**Lactoylglutathione lyase (gloA), Escherichia coli [P0AC81]**

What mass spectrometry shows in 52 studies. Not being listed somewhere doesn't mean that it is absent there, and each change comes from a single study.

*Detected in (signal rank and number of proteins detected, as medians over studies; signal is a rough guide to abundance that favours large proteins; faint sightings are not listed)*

• cultured cells (Escherichia coli with Escherichia phage hildybeyeler)  rank 520 of 2400 (1 study)
• cultured cells (Escherichia coli with Escherichia virus T7)  rank 720 of 2700 (1 study)
• cultured cells  rank 790 of 1900 (46 studies, middle half 550 to 940)
• adhered cells  rank 620 of 1000 (1 study)
• cultured cells (Escherichia coli with Piromyces finnis)  rank 840 of 1600 (1 study)
• biofilm  rank 1200 of 2100 (2 studies, 1100 to 1300)

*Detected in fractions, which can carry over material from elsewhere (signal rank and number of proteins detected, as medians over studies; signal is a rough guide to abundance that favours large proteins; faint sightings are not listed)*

• cultured cells, soluble fraction  rank 360 of 2100 (1 study)
• cultured cells, insoluble fraction  rank 580 of 2100 (1 study)

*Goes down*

• aerobic vs anaerobic growth, wild type [uropathogenic Escherichia coli CFT073 cells grown in MOPS glucose minimal medium]: 1.7× (n=3)
• hfq deletion vs wild type [Escherichia coli K-12 MG1655 cells grown in Gutnick minimal medium and nitrogen-starved for 24 h]: 1.4× (n=3)
• glucose plus casamino acids vs glucose only, strain LY177 [Escherichia coli cells grown in M9 minimal medium]: 1.6× (n=3)
• stationary phase (22 h) vs exponential phase (3 h) [Escherichia coli BLR(DE3) cells grown in Luria Bertani broth]: 5.3× (n=5)
• Resc4 expression vs natural metC expression [soluble fraction of E. coli delta metC cells grown in minimal medium to stationary phase]: 1.7× (n=3)